PRX (Periaxin) in Homo sapiens

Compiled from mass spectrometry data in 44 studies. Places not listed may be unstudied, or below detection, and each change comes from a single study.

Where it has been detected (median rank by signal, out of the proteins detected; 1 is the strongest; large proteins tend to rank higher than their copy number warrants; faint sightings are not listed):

- peripheral nerve  #2 of 450 (1 study)
- trigeminal ganglion  #17 of 2300 (1 study)
- sural nerve  #11 of 920 (1 study)
- midbrain organoids  #71 of 6300 (1 study)
- vestibular schwannoma  #37 of 530 (1 study)
- bronchial epithelial cells  #390 of 3700 (1 study)
- alveoli  #250 of 1400 (1 study)
- lens  #280 of 880 (2 studies, 230 to 320)
- temporal artery  #700 of 4200 (1 study)
- dental pulp  #380 of 870 (1 study)
- lung alveoli  #670 of 1700 (1 study)
- lung  #980 of 3100 (7 studies, 350 to 1800)
- skeletal muscle  #1100 of 3200 (3 studies, 1100 to 1700)
- anterior lens capsule  #1500 of 5500 (1 study)
- glomerulus  #930 of 1800 (3 studies, 850 to 990)
- glomeruli  #1400 of 4000 (2 studies, 970 to 1800)
- occipital artery  #1500 of 4200 (1 study)
- femoral artery  #1500 of 3600 (1 study)
- skin  #3100 of 5300 (2 studies, 3100 to 3200)
- colon organoids  #3900 of 7500 (1 study)
- transplanted colon organoids  #3900 of 6700 (1 study)
- kidney  #4300 of 6400 (1 study)
- lung tumor  #4400 of 6800 (2 studies)
- kidney cortex  #4300 of 6200 (1 study)
- melanoma  #4700 of 7300 (1 study)
- Merkel cell carcinoma xenograft tumor (Homo sapiens with Mus musculus)  #6800 of 11000 (1 study)

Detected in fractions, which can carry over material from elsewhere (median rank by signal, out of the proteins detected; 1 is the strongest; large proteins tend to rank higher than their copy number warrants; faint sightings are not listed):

- lens, urea-insoluble fraction  #23 of 400 (1 study)
- spinal cord, insoluble fraction  #130 of 690 (1 study)
- spinal cord, synaptoneurosomes  #390 of 5500 (1 study)

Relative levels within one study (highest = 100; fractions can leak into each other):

- NALL-1 cells 100, LC4-1 cells 90, MHH-CALL-2 cells 50, P30-OHKUBO cells 48, down to MOLT-4 cells 4

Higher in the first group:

- H9 human embryonic stem cells differentiating into induced neurons by NGN2 induction; day 1 vs day 0 of neuronal differentiation: 4.9-fold (n=2)
- H9 human embryonic stem cells differentiating into induced neurons by NGN2 induction; day 2 vs day 0 of neuronal differentiation: 4.6-fold (n=2)
- H9 human embryonic stem cells differentiating into induced neurons by NGN2 induction; day 4 vs day 0 of neuronal differentiation: 1.9-fold (n=2)
- H9 human embryonic stem cells differentiating into induced neurons by NGN2 induction; day 6 vs day 0 of neuronal differentiation: 1.7-fold (n=2); this study has 2 more such comparisons

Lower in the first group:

- adrenal gland tissue from children; adrenocortical tumour vs normal adrenal tissue: 2.1-fold (n=32)
- lung tissue of non-small cell lung cancer patients; lung tumor vs normal tumor-adjacent tissue: 4.1-fold (n=25)

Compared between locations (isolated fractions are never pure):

- laser-capture microdissected formalin-fixed lung tissue from humans; epithelium overlying fibroblastic foci vs IPF alveoli: 18-fold lower (n=11)
- laser-capture microdissected formalin-fixed lung tissue from humans; fibroblastic foci vs IPF alveoli: 38-fold lower (n=12)

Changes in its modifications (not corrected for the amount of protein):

- S133 phosphorylation (Q9BXM0): human pluripotent stem cells differentiating into cerebral organoids; 8 days vs 0 min of differentiation: 1.7-fold lower (n=4)